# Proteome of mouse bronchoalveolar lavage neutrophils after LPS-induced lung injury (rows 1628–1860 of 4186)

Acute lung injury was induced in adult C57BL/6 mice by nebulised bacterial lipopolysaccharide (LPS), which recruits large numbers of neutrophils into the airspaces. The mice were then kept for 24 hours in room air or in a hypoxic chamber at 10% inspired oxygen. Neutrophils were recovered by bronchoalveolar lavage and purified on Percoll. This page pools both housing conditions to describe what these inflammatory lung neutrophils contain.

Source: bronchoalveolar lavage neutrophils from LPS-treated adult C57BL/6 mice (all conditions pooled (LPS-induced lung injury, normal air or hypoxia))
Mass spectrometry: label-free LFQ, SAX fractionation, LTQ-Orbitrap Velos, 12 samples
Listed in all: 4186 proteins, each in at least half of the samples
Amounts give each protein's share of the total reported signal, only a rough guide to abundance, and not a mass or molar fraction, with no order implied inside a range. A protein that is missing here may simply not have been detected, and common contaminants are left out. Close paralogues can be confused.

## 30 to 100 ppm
gene name	protein id	protein
Aak1	Q3UHJ0	AP2-associated protein kinase 1
Aatk	Q80YE4	Serine/threonine-protein kinase LMTK1
Abcd3	P55096	ATP-binding cassette sub-family D member 3
Abce1	P61222	ATP-binding cassette sub-family E member 1
Abcf1	Q6P542	ATP-binding cassette sub-family F member 1
Abraxas2	Q3TCJ1	BRISC complex subunit Abraxas 2
Acaca	Q5SWU9	Acetyl-CoA carboxylase 1
Acads	Q07417	Short-chain specific acyl-CoA dehydrogenase, mitochondrial
Actr1b	Q8R5C5	Beta-centractin
Adissp	Q9D1K7	Adipose-secreted signaling protein
Akt1	P31750	RAC-alpha serine/threonine-protein kinase
Anxa4	P97429	Annexin A4
Arhgap15	Q811M1	Rho GTPase-activating protein 15
Arih1	Q9Z1K5	E3 ubiquitin-protein ligase ARIH1
Arih2	Q9Z1K6	E3 ubiquitin-protein ligase ARIH2
Arl11	Q6P3A9	ADP-ribosylation factor-like protein 11
Arpc1a	Q9R0Q6	Actin-related protein 2/3 complex subunit 1A
Atp11c	Q9QZW0	Phospholipid-transporting ATPase 11C
Atp13a1	Q9EPE9	Endoplasmic reticulum transmembrane helix translocase
Atp1b3	P97370	Sodium/potassium-transporting ATPase subunit beta-3
Atp6v1f	Q9D1K2	V-type proton ATPase subunit F
Bag1	Q60739	BAG family molecular chaperone regulator 1
Bzw2	Q91VK1	eIF5-mimic protein 1
Cbr1	P48758	Carbonyl reductase [NADPH] 1
Cbx1	P83917	Chromobox protein homolog 1
Cdkn2aip	Q8BI72	CDKN2A-interacting protein
Chtop	Q9CY57	Chromatin target of PRMT1 protein
Clic4	Q9QYB1	Chloride intracellular channel protein 4
Cnpy2	Q9QXT0	Protein canopy homolog 2
Cryzl1	Q921W4	Quinone oxidoreductase-like protein 1
Ctbp2	P56546	C-terminal-binding protein 2
Cyb5a	P56395	Cytochrome b5
Cyc1	Q9D0M3	Cytochrome c1, heme protein, mitochondrial
Dad1	P61804	Dolichyl-diphosphooligosaccharide--protein glycosyltransferase subunit DAD1
Dmxl2	Q8BPN8	DmX-like protein 2
Entpd1	P55772	Ectonucleoside triphosphate diphosphohydrolase 1
Etfdh	Q921G7	Electron transfer flavoprotein-ubiquinone oxidoreductase, mitochondrial
Exoc1	Q8R3S6	Exocyst complex component 1
Exoc3	Q6KAR6	Exocyst complex component 3
Exoc5	Q3TPX4	Exocyst complex component 5
Faf2	Q3TDN2	FAS-associated factor 2
Fryl	F8VQ05	FRY like transcription coactivator
Gbp7	Q91Z40	Guanylate-binding protein 7
Gmds	Q8K0C9	GDP-mannose 4,6 dehydratase
Hdhd2	Q3UGR5	Haloacid dehalogenase-like hydrolase domain-containing protein 2
Hmox1	P14901	Heme oxygenase 1
Hsd17b12	O70503	Very-long-chain 3-oxoacyl-CoA reductase
Htatip2	Q9Z2G9	Protein HTATIP2
Htra2	Q9JIY5	Serine protease HTRA2, mitochondrial
Il1b	P10749	Interleukin-1 beta
Kif2a	P28740	Kinesin-like protein KIF2A
Klc1	O88447	Kinesin light chain 1
Klc4	Q9DBS5	Kinesin light chain 4
Lancl2	Q9JJK2	LanC-like protein 2
Lrrfip2	Q91WK0	Leucine-rich repeat flightless-interacting protein 2
Lypla2	Q9WTL7	Acyl-protein thioesterase 2
Mettl9	Q9EPL4	Protein-L-histidine N-pros-methyltransferase
Micu2	Q8CD10	Calcium uptake protein 2, mitochondrial
Mlkl	Q9D2Y4	Mixed lineage kinase domain-like protein
Morc3	F7BJB9	MORC family CW-type zinc finger protein 3
Mtdh	Q80WJ7	Protein LYRIC
Nae1	Q8VBW6	NEDD8-activating enzyme E1 regulatory subunit
Nhlrc2	Q8BZW8	NHL repeat-containing protein 2
Nmi	O35309	N-myc-interactor
Nub1	P54729	NEDD8 ultimate buster 1
Oga	Q9EQQ9	Protein O-GlcNAcase
Ogfr	Q99PG2	Opioid growth factor receptor
Pabpn1	Q8CCS6	Polyadenylate-binding protein 2
Papss2	O88428	Bifunctional 3'-phosphoadenosine 5'-phosphosulfate synthase 2
Pdlim2	Q8R1G6	PDZ and LIM domain protein 2
Pi4ka	E9Q3L2	Phosphatidylinositol 4-kinase alpha
Pip4k2b	Q80XI4	Phosphatidylinositol 5-phosphate 4-kinase type-2 beta
Plrg1	Q922V4	Pleiotropic regulator 1
Pml	Q60953	Protein PML
Pnpla7	A2AJ88	Patatin-like phospholipase domain-containing protein 7
Ppme1	Q8BVQ5	Protein phosphatase methylesterase 1
Ppp1r12c	Q3UMT1	Protein phosphatase 1 regulatory subunit 12C
Ppp1r9b	Q6R891	Neurabin-2
Ppp2r5d	Q91V89	Serine/threonine-protein phosphatase 2A 56 kDa regulatory subunit
Ppwd1	Q8CEC6	Peptidylprolyl isomerase domain and WD repeat-containing protein 1
Prpf38a	Q4FK66	Pre-mRNA-splicing factor 38A
Psmb9	P28076	Proteasome subunit beta type-9
Psmd10	Q9Z2X2	26S proteasome non-ATPase regulatory subunit 10
Psme3	P61290	Proteasome activator complex subunit 3
Qsox1	Q8BND5	Sulfhydryl oxidase 1
Rab5a	Q9CQD1	Ras-related protein Rab-5A
Raly	Q64012	RNA-binding protein Raly
Rbmxl1/Rbmx	Q91VM5	RNA binding motif protein, X-linked-like-1
Rfc2	Q9WUK4	Replication factor C subunit 2
Rfc5	Q9D0F6	Replication factor C subunit 5
Rgs19	Q9CX84	Regulator of G-protein signaling 19
Rheb	Q921J2	GTP-binding protein Rheb
Ripor2	Q80U16	Rho family-interacting cell polarization regulator 2
Rnf40	Q3U319	E3 ubiquitin-protein ligase BRE1B
Rnmt	Q9D0L8	mRNA cap guanine-N(7) methyltransferase
Rpl34	Q9D1R9	Large ribosomal subunit protein eL34
Rpl35a	O55142	Large ribosomal subunit protein eL33
Rps21	Q9CQR2	Small ribosomal subunit protein eS21
Rraga	Q80X95	Ras-related GTP-binding protein A
Scamp1	Q8K021	Secretory carrier-associated membrane protein 1
Septin2	P42208	Septin-2
Serbp1	Q9CY58	SERPINE1 mRNA-binding protein 1
Sh3gl1	Q62419	Endophilin-A2
Sin3a	Q60520	Paired amphipathic helix protein Sin3a
Slc25a20	Q9Z2Z6	Mitochondrial carnitine/acylcarnitine carrier protein
Slmap	Q3URD3	Sarcolemmal membrane-associated protein
Sp110	Q8BVK9	Sp110 nuclear body protein
Specc1	Q5SXY1	Cytospin-B
Srgap2	Q91Z67	SLIT-ROBO Rho GTPase-activating protein 2
Srrm1	Q52KI8	Serine/arginine repetitive matrix protein 1
Strip1	Q8C079	Striatin-interacting protein 1
Strn3	Q9ERG2	Striatin-3
Stx4	P70452	Syntaxin-4
Supt6h	Q62383	Transcription elongation factor SPT6
Surf4	Q64310	Surfeit locus protein 4
Tbc1d1	Q60949	TBC1 domain family member 1
Tbcel	Q8C5W3	Tubulin-specific chaperone cofactor E-like protein
Tprg1l	Q9DBS2	Tumor protein p63-regulated gene 1-like protein
Trappc3	O55013	Trafficking protein particle complex subunit 3
Trdn	E9Q9K5	Triadin
Trem3	Q9JKE1	Triggering receptor expressed on myeloid cells 3
Trpv2	Q9WTR1	Transient receptor potential cation channel subfamily V member 2
Tsn	Q62348	Translin
Ube2z	Q3UE37	Ubiquitin-conjugating enzyme E2 Z
Unc119	Q9Z2R6	Protein unc-119 homolog A
Usp24	B1AY13	Ubiquitin carboxyl-terminal hydrolase 24
Usp47	Q8BY87	Ubiquitin carboxyl-terminal hydrolase 47
Utrn	E9Q6R7	Utrophin
Vcpip1	Q8CDG3	Deubiquitinating protein VCPIP1
Washc5	Q8C2E7	WASH complex subunit 5
Xrn2	Q9DBR1	5'-3' exoribonuclease 2
Zcchc8	Q9CYA6	Zinc finger CCHC domain-containing protein 8

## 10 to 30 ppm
gene	accession	description
Aacs	Q9D2R0	Acetoacetyl-CoA synthetase
Abcd1	P48410	ATP-binding cassette sub-family D member 1
Acadm	P45952	Medium-chain specific acyl-CoA dehydrogenase, mitochondrial
Aco1	P28271	Cytoplasmic aconitate hydratase
Acot8	P58137	Acyl-coenzyme A thioesterase 8
Agpat2	Q8K3K7	1-acyl-sn-glycerol-3-phosphate acyltransferase beta
Ap1s2	Q9DB50	AP-1 complex subunit sigma-2
Aqr	Q8CFQ3	RNA helicase aquarius
Arfgef1	G3X9K3	Brefeldin A-inhibited guanine nucleotide-exchange protein 1
Arhgap17	Q3UIA2	Rho GTPase-activating protein 17
As3mt	Q91WU5	Arsenite methyltransferase
Asns	Q61024	Asparagine synthetase [glutamine-hydrolyzing]
Atp2b1	G5E829	Plasma membrane calcium-transporting ATPase 1
Birc6	O88738	Dual E2 ubiquitin-conjugating enzyme/E3 ubiquitin-protein ligase BIRC6
Blvrb	Q923D2	Flavin reductase (NADPH)
Caprin1	Q60865	Caprin-1
Cdc40	Q9DC48	Pre-mRNA-processing factor 17
Cert1	Q9EQG9	Ceramide transfer protein
Clasp1	Q80TV8	CLIP-associating protein 1
Clec4e	Q9R0Q8	C-type lectin domain family 4 member E
Creg1	O88668	Protein CREG1
Crot	Q9DC50	Peroxisomal carnitine O-octanoyltransferase
Ctss	O70370	Cathepsin S
Cul4b	A2A432	Cullin-4B
Cul5	Q9D5V5	Cullin-5
Degs1	O09005	Sphingolipid delta(4)-desaturase DES1
Dpp9	Q8BVG4	Dipeptidyl peptidase 9
Eloc	P83940	Elongin-C
Emc1	Q8C7X2	ER membrane protein complex subunit 1
Eml3	Q8VC03	Echinoderm microtubule-associated protein-like 3
F13a1	Q8BH61	Coagulation factor XIII A chain
Fhip2a	Q8CDM8	FHF complex subunit HOOK interacting protein 2A
Frg1	P97376	Protein FRG1
Fry	E9Q8I9	Protein furry homolog
Hgsnat	Q3UDW8	Heparan-alpha-glucosaminide N-acetyltransferase
Hmgcl	P38060	Hydroxymethylglutaryl-CoA lyase, mitochondrial
Hspa14	Q99M31	Heat shock 70 kDa protein 14
Igbp1	Q61249	Immunoglobulin-binding protein 1
Ipcef1	Q5DU31	Interactor protein for cytohesin exchange factors 1
Isoc1	Q91V64	Isochorismatase domain-containing protein 1
Jak1	P52332	Tyrosine-protein kinase JAK1
Lipe	P54310	Hormone-sensitive lipase
Mfsd10	Q9D2V8	Major facilitator superfamily domain-containing protein 10
Mia3	Q8BI84	Transport and Golgi organization protein 1 homolog
Mindy1	Q76LS9	Ubiquitin carboxyl-terminal hydrolase MINDY-1
Mospd2	Q9CWP6	Motile sperm domain-containing protein 2
Mpst	Q99J99	3-mercaptopyruvate sulfurtransferase
Ndufv1	Q91YT0	NADH dehydrogenase [ubiquinone] flavoprotein 1, mitochondrial
Nt5e	Q61503	5'-nucleotidase
Nup214	Q80U93	Nuclear pore complex protein Nup214
Nup88	Q8CEC0	Nuclear pore complex protein Nup88
Pfkfb3	A2AUP3	6-phosphofructo-2-kinase/fructose-2,6-biphosphatase 3
Phka2	Q8BWJ3	Phosphorylase b kinase regulatory subunit alpha, liver isoform
Pigs	Q6PD26	GPI-anchor transamidase component PIGS
Pik3cd	O35904	Phosphatidylinositol 4,5-bisphosphate 3-kinase catalytic subunit delta isoform
Plxnc1	Q9QZC2	Plexin-C1
Ppm1f	Q8CGA0	Protein phosphatase 1F
Prcp	Q7TMR0	Lysosomal Pro-X carboxypeptidase
Prkab1	Q9R078	5'-AMP-activated protein kinase subunit beta-1
Prpf4	Q9DAW6	U4/U6 small nuclear ribonucleoprotein Prp4
Psd4	Q8BLR5	PH and SEC7 domain-containing protein 4
Ptp4a2	O70274	Protein tyrosine phosphatase type IVA 2
Rab24	P35290	Ras-related protein Rab-24
Raver1	Q9CW46	Ribonucleoprotein PTB-binding 1
Rgs14	P97492	Regulator of G-protein signaling 14
Rnps1	Q99M28	RNA-binding protein with serine-rich domain 1
Rpl28	P41105	Large ribosomal subunit protein eL28
Rps23	P62267	Small ribosomal subunit protein uS12
Rps6ka5	Q8C050	Ribosomal protein S6 kinase alpha-5
Rrm1	P07742	Ribonucleoside-diphosphate reductase large subunit
Sbds	P70122	Ribosome maturation protein SBDS
Seh1l	Q8R2U0	Nucleoporin SEH1
Selenoo	Q9DBC0	Protein adenylyltransferase SelO, mitochondrial
Sema4a	Q62178	Semaphorin-4A
Serpina1b	P22599	Alpha-1-antitrypsin 1-2
Smu1	Q3UKJ7	WD40 repeat-containing protein SMU1
Snw1	Q9CSN1	SNW domain-containing protein 1
Stoml2	Q99JB2	Stomatin-like protein 2, mitochondrial
Suclg2	Q9Z2I8	Succinate--CoA ligase [GDP-forming] subunit beta, mitochondrial
Tfg	Q8C2C6	PB1 domain-containing protein
Themis2	Q91YX0	Protein THEMIS2
Thoc2	B1AZI6	THO complex subunit 2
Thumpd1	Q99J36	THUMP domain-containing protein 1
Tial1	P70318	Nucleolysin TIAR
Timm50	Q9D880	Mitochondrial import inner membrane translocase subunit TIM50
Tmed2	Q9R0Q3	Transmembrane emp24 domain-containing protein 2
Tmed3	Q78IS1	Transmembrane emp24 domain-containing protein 3
Tram1	Q91V04	Translocating chain-associated membrane protein 1
Trappc11	B2RXC1	Trafficking protein particle complex subunit 11
Trappc12	Q8K2L8	Trafficking protein particle complex subunit 12
Trip12	G5E870	E3 ubiquitin-protein ligase TRIP12
Trip13	Q3UA06	Pachytene checkpoint protein 2 homolog
Tsg101	Q61187	Tumor susceptibility gene 101 protein
Tsnax	Q9QZE7	Translin-associated protein X
Ube3a	O08759	Ubiquitin-protein ligase E3A
Ublcp1	Q8BGR9	Ubiquitin-like domain-containing CTD phosphatase 1
Ubtf	P25976	Nucleolar transcription factor 1
Vps25	Q9CQ80	Vacuolar protein-sorting-associated protein 25
Wdr5	P61965	WD repeat-containing protein 5
Wdr82	Q8BFQ4	WD repeat-containing protein 82
Zzef1	Q5SSH7	Zinc finger ZZ-type and EF-hand domain-containing protein 1